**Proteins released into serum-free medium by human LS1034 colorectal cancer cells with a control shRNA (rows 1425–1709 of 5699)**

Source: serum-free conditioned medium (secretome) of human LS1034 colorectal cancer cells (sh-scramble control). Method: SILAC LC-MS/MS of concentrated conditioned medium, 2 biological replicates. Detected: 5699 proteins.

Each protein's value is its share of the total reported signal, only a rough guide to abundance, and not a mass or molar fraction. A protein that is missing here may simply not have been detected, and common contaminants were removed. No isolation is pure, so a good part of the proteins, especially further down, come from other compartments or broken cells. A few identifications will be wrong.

| rank | gene | share (ppm) | seen in | known location |
| --- | --- | --- | --- | --- |
| 1425 | STRBP | 56 | 2/2 | cytoplasm |
| 1426 | CC2D1A | 56 | 2/2 | cytoplasm and nucleus |
| 1427 | EFNA4 | 55 | 2/2 | cell membrane and secreted |
| 1428 | LRRC47 | 55 | 2/2 |  |
| 1429 | SMARCC2 | 55 | 2/2 | nucleus |
| 1430 | EPHA2 | 55 | 2/2 | cell membrane and cell projection |
| 1431 | GOLM2 | 55 | 2/2 | membrane |
| 1432 | MTPN | 55 | 2/2 | cytoplasm and nucleus |
| 1433 | FN1 | 55 | 2/2 | secreted and extracellular space |
| 1434 | CDO1 | 55 | 2/2 |  |
| 1435 | CHI3L1 | 55 | 2/2 | secreted and extracellular space |
| 1436 | GTF2I | 55 | 2/2 | cytoplasm and nucleus |
| 1437 | HDHD2 | 55 | 2/2 |  |
| 1438 | RMDN3 | 55 | 2/2 | mitochondrion and cytoplasm |
| 1439 | PIN1 | 55 | 2/2 | nucleus and cytoplasm |
| 1440 | SRSF6 | 54 | 2/2 | nucleus |
| 1441 | EPHB4 | 54 | 2/2 | cell membrane |
| 1442 | GSTZ1 | 54 | 2/2 | cytoplasm |
| 1443 | ADAM19 | 54 | 2/2 | membrane |
| 1444 | LCP1 | 54 | 2/2 | cytoplasm and cytoskeleton |
| 1445 | FXN | 54 | 2/2 | mitochondrion and cytoplasm |
| 1446 | ITM2B | 54 | 2/2 | Golgi and cell membrane |
| 1447 | NUP37 | 54 | 2/2 | chromosome and centromere |
| 1448 | DNAAF10 | 54 | 2/2 | dynein axonemal particle |
| 1449 | EXOSC4 | 54 | 2/2 | cytoplasm and nucleus |
| 1450 | NADSYN1 | 54 | 2/2 |  |
| 1451 | TXNL4A | 54 | 2/2 | nucleus |
| 1452 | ACYP2 | 54 | 2/2 |  |
| 1453 | RPS3A | 54 | 2/2 | cytoplasm and nucleus |
| 1454 | SEC13 | 54 | 2/2 | cytoplasmic vesicle and copii-coated vesicle membrane |
| 1455 | MCRIP1 | 54 | 2/2 | nucleus and cytoplasm |
| 1456 | BAG3 | 54 | 2/2 | nucleus and cytoplasm |
| 1457 | FSTL3 | 53 | 2/2 | secreted and nucleus |
| 1458 | RABIF | 53 | 2/2 |  |
| 1459 | ADPRS | 53 | 2/2 | nucleus and cytoplasm |
| 1460 | SNRPG/SNRPGP15 | 53 | 2/2 | cytoplasm and cytosol |
| 1461 | SCARB2 | 53 | 2/2 | lysosome |
| 1462 | AP3B1 | 53 | 2/2 | cytoplasmic vesicle and clathrin-coated vesicle membrane |
| 1463 | HGS | 53 | 2/2 | cytoplasm and early endosome membrane |
| 1464 | HNRNPA0 | 52 | 2/2 | nucleus |
| 1465 | MAGI1 | 52 | 2/2 | cell junction and tight junction |
| 1466 | YBX1 | 52 | 2/2 | cytoplasm and nucleus |
| 1467 | GALT | 52 | 2/2 |  |
| 1468 | ADA | 52 | 2/2 | cell membrane and cell junction |
| 1469 | LAD1 | 52 | 2/2 | secreted and extracellular space |
| 1470 | DNM1L | 52 | 2/2 | cytoplasm and cytosol |
| 1471 | PPP3CA | 52 | 2/2 | cytoplasm and cell membrane |
| 1472 | SRSF9 | 52 | 2/2 | nucleus |
| 1473 | CLUH | 52 | 2/2 | cytoplasm and cytoplasmic granule |
| 1474 | ARHGAP27 | 52 | 2/2 | cytoplasm and membrane |
| 1475 | EIF3H | 52 | 2/2 | cytoplasm |
| 1476 | BAG2 | 52 | 2/2 |  |
| 1477 | SPCS2 | 52 | 2/2 | endoplasmic reticulum |
| 1478 | USP15 | 52 | 2/2 | cytoplasm and nucleus |
| 1479 | NMT1 | 51 | 2/2 | cytoplasm and cytosol |
| 1480 | ICOSLG | 51 | 2/2 | cell membrane |
| 1481 | COCH | 51 | 2/2 | secreted and extracellular space |
| 1482 | IFITM3 | 51 | 2/2 | cell membrane and late endosome membrane |
| 1483 | PHF5A | 51 | 2/2 | nucleus |
| 1484 | KIF21A | 51 | 2/2 | cytoplasm and cytoskeleton |
| 1485 | CCAR1 | 51 | 2/2 | cytoplasm and perinuclear region |
| 1486 | POFUT1 | 51 | 2/2 | endoplasmic reticulum |
| 1487 | FEN1 | 51 | 2/2 | nucleus and nucleolus |
| 1488 | RTCB | 50 | 2/2 | nucleus and cytoplasm |
| 1489 | TARS3 | 50 | 2/2 | cytoplasm and nucleus |
| 1490 | PLRG1 | 50 | 2/2 | nucleus |
| 1491 | CDK7 | 50 | 2/2 | nucleus and cytoplasm |
| 1492 | FZD6 | 50 | 2/2 | membrane and cell membrane |
| 1493 | MYOF | 50 | 2/2 | cell membrane and nucleus |
| 1494 | EPB41 | 50 | 2/2 | cytoplasm and cytoskeleton |
| 1495 | LIMK2 | 50 | 2/2 | cytoplasm and cytoskeleton |
| 1496 | PSMD4 | 50 | 2/2 |  |
| 1497 | XPO7 | 50 | 2/2 | cytoplasm and nucleus |
| 1498 | SATB2 | 49 | 2/2 | nucleus |
| 1499 | HIP1R | 49 | 2/2 | cytoplasm and perinuclear region |
| 1500 | RNF17 | 49 | 2/2 | cytoplasm and nucleus |
| 1501 | IL1R2 | 49 | 2/2 | secreted and cell membrane |
| 1502 | MESD | 49 | 2/2 | endoplasmic reticulum |
| 1503 | KIF4A | 49 | 2/2 | nucleus and cytoplasm |
| 1504 | BCCIP | 49 | 2/2 | nucleus and cytoplasm |
| 1505 | CSNK2A1/CSNK2A3 | 49 | 2/2 | nucleus |
| 1506 | UBLCP1 | 49 | 2/2 | nucleus |
| 1507 | TBCB | 49 | 2/2 | cytoplasm and cytoskeleton |
| 1508 | LYAR | 49 | 2/2 | nucleus and nucleolus |
| 1509 | CLN5 | 49 | 2/2 | lysosome and membrane |
| 1510 | PARP4 | 49 | 2/2 | cytoplasm and nucleus |
| 1511 | C1R | 48 | 2/2 | secreted and cell surface |
| 1512 | GLUL | 48 | 2/2 | cytoplasm and cytosol |
| 1513 | NEDD4 | 48 | 2/2 | cytoplasm and nucleus |
| 1514 | PSMC2 | 48 | 2/2 | cytoplasm |
| 1515 | XPOT | 48 | 2/2 | nucleus and cytoplasm |
| 1516 | MDN1 | 48 | 1/2 | nucleus and nucleolus |
| 1517 | POF1B | 48 | 2/2 | cell junction and tight junction |
| 1518 | FNBP1L | 48 | 2/2 | cytoplasm and cytoskeleton |
| 1519 | AMY2B/AMY2A | 48 | 2/2 | secreted |
| 1520 | HDLBP | 48 | 2/2 | cytoplasm and nucleus |
| 1521 | RAD50 | 48 | 2/2 | nucleus and chromosome |
| 1522 | OCIAD1 | 47 | 2/2 | endosome |
| 1523 | ARHGDIB | 47 | 2/2 | cytoplasm and cytosol |
| 1524 | S100A14 | 47 | 2/2 | cytoplasm |
| 1525 | EMG1 | 47 | 2/2 | nucleus and nucleolus |
| 1526 | GPHN | 47 | 2/2 | postsynaptic cell membrane and cell membrane |
| 1527 | PAK1 | 47 | 2/2 | cytoplasm and cell junction |
| 1528 | STX3 | 47 | 2/2 | apical cell membrane and nucleus |
| 1529 | CTPS1 | 47 | 2/2 | cytoplasm and cytosol |
| 1530 | FAM50A | 47 | 2/2 | nucleus |
| 1531 | EIF1 | 47 | 2/2 | cytoplasm |
| 1532 | HS6ST2 | 47 | 2/2 | membrane |
| 1533 | TOM1L1 | 47 | 2/2 | Golgi and endosome membrane |
| 1534 | CNOT3 | 47 | 2/2 | cytoplasm and nucleus |
| 1535 | OXSR1 | 47 | 2/2 | cytoplasm |
| 1536 | CPNE1 | 46 | 2/2 | nucleus and cytoplasm |
| 1537 | SH3GLB2 | 46 | 2/2 | cytoplasm |
| 1538 | EIF3M | 46 | 2/2 | cytoplasm |
| 1539 | SH3KBP1 | 46 | 2/2 | cytoplasm and cytoskeleton |
| 1540 | NRBP1 | 46 | 2/2 | cytoplasm and cell cortex |
| 1541 | IRF2BP2 | 46 | 2/2 | cytoplasm and nucleus |
| 1542 | CUTC | 46 | 2/2 | cytoplasm and nucleus |
| 1543 | USO1 | 46 | 2/2 | cytoplasm and cytosol |
| 1544 | PGRMC2 | 46 | 2/2 | membrane and nucleus |
| 1545 | PTK2 | 46 | 2/2 | cell junction and focal adhesion |
| 1546 | GLA | 46 | 2/2 | lysosome |
| 1547 | CD63 | 46 | 2/2 | cell membrane and lysosome |
| 1548 | SLC2A1 | 46 | 2/2 | cell membrane and melanosome |
| 1549 | PGM5 | 46 | 2/2 | cell junction and adherens junction |
| 1550 | SNRPB2 | 45 | 2/2 | nucleus |
| 1551 | EIF4A3 | 45 | 2/2 | nucleus and cytoplasm |
| 1552 | BOD1L1 | 45 | 2/2 | chromosome |
| 1553 | SMYD5 | 45 | 2/2 | cytoplasm |
| 1554 | ADAR | 45 | 2/2 | cytoplasm and nucleus |
| 1555 | POLR2D | 45 | 2/2 | nucleus |
| 1556 | SNX2 | 45 | 2/2 | early endosome membrane and cell projection |
| 1557 | UVRAG | 45 | 2/2 | late endosome and lysosome |
| 1558 | PGRMC1 | 45 | 2/2 | microsome membrane and smooth endoplasmic reticulum membrane |
| 1559 | CCN2 | 45 | 2/2 | secreted and extracellular space |
| 1560 | RIF1 | 45 | 2/2 | nucleus and chromosome |
| 1561 | CUL2 | 45 | 2/2 | nucleus |
| 1562 | OPTN | 45 | 2/2 | cytoplasm and perinuclear region |
| 1563 | EPS15L1 | 44 | 2/2 | cell membrane and nucleus |
| 1564 | STXBP2 | 44 | 2/2 |  |
| 1565 | EVPL | 44 | 2/2 | cell junction and desmosome |
| 1566 | EPB41L1 | 44 | 2/2 | cytoplasm and cytoskeleton |
| 1567 | MRE11 | 44 | 2/2 | nucleus and chromosome |
| 1568 | SRRT | 44 | 2/2 | nucleus and nucleoplasm |
| 1569 | RNMT | 44 | 2/2 | nucleus |
| 1570 | ADGRL1 | 44 | 2/2 | cell membrane and cell projection |
| 1571 | ECHS1 | 44 | 2/2 | mitochondrion |
| 1572 | MEMO1 | 44 | 2/2 |  |
| 1573 | TNKS1BP1 | 44 | 2/2 | nucleus and cytoplasm |
| 1574 | PTPRG | 44 | 2/2 | membrane |
| 1575 | ARMT1 | 44 | 2/2 |  |
| 1576 | PICALM | 44 | 2/2 | cell membrane and membrane |
| 1577 | PAPOLA | 44 | 2/2 | cytoplasm and nucleus |
| 1578 | ASF1A | 44 | 2/2 | nucleus and chromosome |
| 1579 | DDB2 | 43 | 2/2 | nucleus and chromosome |
| 1580 | NHERF2 | 43 | 2/2 | endomembrane system and nucleus |
| 1581 | PSMC1 | 43 | 2/2 | cytoplasm and nucleus |
| 1582 | NHLRC3 | 43 | 2/2 | secreted |
| 1583 | ARG1 | 43 | 2/2 | cytoplasm and cytoplasmic granule |
| 1584 | CKS2 | 43 | 2/2 |  |
| 1585 | NCBP1 | 43 | 2/2 | nucleus and cytoplasm |
| 1586 | METTL1 | 43 | 2/2 | nucleus |
| 1587 | GTF2F2 | 43 | 2/2 | nucleus |
| 1588 | EIF3E | 43 | 2/2 | cytoplasm and nucleus |
| 1589 | ALDH16A1 | 43 | 2/2 |  |
| 1590 | SEMA4C | 43 | 2/2 | postsynaptic density membrane and cytoplasmic vesicle |
| 1591 | GINS2 | 43 | 2/2 | nucleus and chromosome |
| 1592 | CD55 | 43 | 2/2 | cell membrane and secreted |
| 1593 | RALY | 43 | 2/2 | nucleus |
| 1594 | B4GAT1 | 43 | 2/2 | Golgi |
| 1595 | MIEN1 | 43 | 2/2 | cytoplasm and cytosol |
| 1596 | NPM3 | 43 | 2/2 | nucleus and nucleolus |
| 1597 | PURA | 43 | 2/2 | nucleus |
| 1598 | CDC42 | 43 | 2/2 | cell membrane and cytoplasm |
| 1599 | QNG1 | 43 | 2/2 |  |
| 1600 | PSMD14 | 43 | 2/2 |  |
| 1601 | RCC1 | 42 | 2/2 | nucleus and chromosome |
| 1602 | LUC7L2 | 42 | 2/2 | nucleus and nucleoplasm |
| 1603 | PDLIM7 | 42 | 2/2 | cytoplasm and cytoskeleton |
| 1604 | ITGAV | 42 | 2/2 | cell membrane and cell junction |
| 1605 | CPSF1 | 42 | 2/2 | nucleus and nucleoplasm |
| 1606 | EFL1 | 42 | 2/2 |  |
| 1607 | RSF1 | 42 | 2/2 | nucleus |
| 1608 | RPL24 | 42 | 2/2 | cytoplasm |
| 1609 | NEU1 | 42 | 2/2 | lysosome and cell membrane |
| 1610 | CIAPIN1 | 42 | 2/2 | cytoplasm and nucleus |
| 1611 | AIMP2 | 42 | 2/2 | cytoplasm and cytosol |
| 1612 | USP39 | 42 | 2/2 | nucleus |
| 1613 | PRKAR2A | 42 | 2/2 | cytoplasm and cell membrane |
| 1614 | TRIP10 | 42 | 2/2 | cytoplasm and cytoskeleton |
| 1615 | EPHA1 | 42 | 2/2 | cell membrane |
| 1616 | RBM25 | 42 | 2/2 | nucleus and cytoplasm |
| 1617 | PYM1 | 42 | 2/2 | cytoplasm and nucleus |
| 1618 | CDC73 | 41 | 2/2 | nucleus |
| 1619 | DNMT1 | 41 | 2/2 | nucleus |
| 1620 | NUDT1 | 41 | 2/2 | cytoplasm and cytosol |
| 1621 | CDK17 | 41 | 2/2 |  |
| 1622 | SRPX2 | 41 | 2/2 | secreted and cytoplasm |
| 1623 | CLOCK | 41 | 2/2 | nucleus and cytoplasm |
| 1624 | XRCC4 | 41 | 2/2 | nucleus and chromosome |
| 1625 | SF3A2 | 41 | 2/2 | nucleus |
| 1626 | ATP1B3 | 41 | 2/2 | apical cell membrane and basolateral cell membrane |
| 1627 | ACY3 | 41 | 2/2 | apical cell membrane and cytoplasm |
| 1628 | PSMD8 | 41 | 2/2 |  |
| 1629 | DEFA6 | 41 | 2/2 | secreted and cytoplasmic vesicle |
| 1630 | SERPINF1 | 41 | 2/2 | secreted and melanosome |
| 1631 | RPUSD2 | 41 | 2/2 |  |
| 1632 | RBM4 | 41 | 2/2 | nucleus and nucleolus |
| 1633 | ZNF638 | 41 | 2/2 | nucleus |
| 1634 | TRIP11 | 41 | 2/2 | Golgi and cytoplasm |
| 1635 | SON | 41 | 2/2 | nucleus |
| 1636 | RANGAP1 | 41 | 2/2 | cytoplasm and nucleus |
| 1637 | CHMP1A | 41 | 2/2 | cytoplasm and endosome membrane |
| 1638 | CSNK2B | 41 | 2/2 | nucleus |
| 1639 | XYLB | 41 | 2/2 |  |
| 1640 | BCAT2 | 41 | 2/2 | mitochondrion |
| 1641 | MAPK15 | 41 | 2/2 | cytoplasm and cytoskeleton |
| 1642 | AGMAT | 40 | 2/2 | mitochondrion |
| 1643 | DDX5 | 40 | 2/2 | nucleus and nucleolus |
| 1644 | FAM169A | 40 | 2/2 | nucleus |
| 1645 | B3GAT3 | 40 | 2/2 | Golgi |
| 1646 | YTHDF2 | 40 | 2/2 | cytoplasm and cytosol |
| 1647 | PPP6R3 | 40 | 2/2 | cytoplasm and nucleus |
| 1648 | DOHH | 40 | 2/2 |  |
| 1649 | CNOT1 | 40 | 2/2 | cytoplasm and p-body |
| 1650 | NUDT2 | 40 | 2/2 |  |
| 1651 | UBR7 | 40 | 2/2 |  |
| 1652 | EFTUD2 | 40 | 2/2 | nucleus |
| 1653 | MVB12A | 40 | 2/2 | cytoplasm and nucleus |
| 1654 | ARIH1 | 40 | 2/2 | cytoplasm and nucleus |
| 1655 | TPMT | 40 | 2/2 | cytoplasm |
| 1656 | PLEKHA5 | 40 | 2/2 | cytoplasm |
| 1657 | NDUFAB1 | 40 | 2/2 | mitochondrion |
| 1658 | YAP1 | 39 | 2/2 | cytoplasm and nucleus |
| 1659 | SH3BGRL | 39 | 2/2 | cytoplasm and cytosol |
| 1660 | OCLN | 39 | 2/2 | cell membrane and cell junction |
| 1661 | RTN4R | 39 | 2/2 | cell membrane and membrane raft |
| 1662 | FGFBP1 | 39 | 2/2 | secreted and extracellular space |
| 1663 | ATP6V1C1 | 39 | 2/2 | cytoplasmic vesicle and secretory vesicle |
| 1664 | GOLIM4 | 39 | 2/2 | Golgi and endosome membrane |
| 1665 | M6PR | 39 | 2/2 | lysosome |
| 1666 | DDX17 | 39 | 2/2 | nucleus and nucleolus |
| 1667 | SRSF7 | 39 | 2/2 | nucleus and cytoplasm |
| 1668 | CRYL1 | 39 | 2/2 | cytoplasm |
| 1669 | CHERP | 39 | 2/2 | cytoplasm and perinuclear region |
| 1670 | TSPAN9 | 39 | 2/2 | membrane |
| 1671 | PPP1R12A | 39 | 2/2 | cytoplasm and cytoskeleton |
| 1672 | ADSL | 39 | 2/2 |  |
| 1673 | ATF6B | 39 | 2/2 | endoplasmic reticulum and nucleus |
| 1674 | CASP3 | 39 | 2/2 | cytoplasm |
| 1675 | CCDC97 | 39 | 2/2 | nucleus |
| 1676 | PDE12 | 39 | 2/2 | mitochondrion |
| 1677 | EIF2B1 | 39 | 2/2 | cytoplasm and cytosol |
| 1678 | PRTFDC1 | 39 | 2/2 |  |
| 1679 | DFFA | 39 | 2/2 | cytoplasm |
| 1680 | PPP2R2A | 39 | 2/2 |  |
| 1681 | RANGRF | 39 | 2/2 | nucleus and cytoplasm |
| 1682 | OSGEP | 39 | 2/2 | cytoplasm and nucleus |
| 1683 | CASP6 | 39 | 2/2 | cytoplasm and nucleus |
| 1684 | STK26 | 39 | 2/2 | cytoplasm and Golgi |
| 1685 | COL17A1 | 39 | 2/2 | cell junction and hemidesmosome |
| 1686 | NUP214 | 38 | 2/2 | nucleus and nuclear pore complex |
| 1687 | CKS1B | 38 | 2/2 |  |
| 1688 | AASDHPPT | 38 | 2/2 | cytoplasm and cytosol |
| 1689 | GINS4 | 38 | 2/2 | nucleus and chromosome |
| 1690 | SERPINB9 | 38 | 2/2 | cytoplasm |
| 1691 | PPIC | 38 | 2/2 | cytoplasm |
| 1692 | CTPS2 | 38 | 2/2 |  |
| 1693 | COL18A1 | 38 | 2/2 | secreted and extracellular space |
| 1694 | THRAP3 | 38 | 2/2 | nucleus and nucleoplasm |
| 1695 | DDX42 | 38 | 2/2 | cytoplasm and nucleus |
| 1696 | SEC24A | 38 | 2/2 | cytoplasmic vesicle and copii-coated vesicle membrane |
| 1697 | CHMP3 | 38 | 2/2 | cytoplasm and cytosol |
| 1698 | FANCG | 38 | 2/2 | nucleus and cytoplasm |
| 1699 | RPS18 | 38 | 2/2 | cytoplasm |
| 1700 | F1MER7 | 38 | 2/2 |  |
| 1701 | PML | 38 | 2/2 | nucleus and nucleoplasm |
| 1702 | RPS4X | 38 | 2/2 | cytoplasm and nucleus |
| 1703 | ENSA | 37 | 2/2 | cytoplasm |
| 1704 | TTLL12 | 37 | 2/2 | cytoplasm and midbody |
| 1705 | LSM2 | 37 | 2/2 | nucleus |
| 1706 | ARHGEF18 | 37 | 2/2 | cytoplasm and cytoskeleton |
| 1707 | DIS3 | 37 | 2/2 | cytoplasm and nucleus |
| 1708 | BAG6 | 37 | 2/2 | cytoplasm and cytosol |
| 1709 | UBL5 | 37 | 2/2 | cytoplasm and nucleus |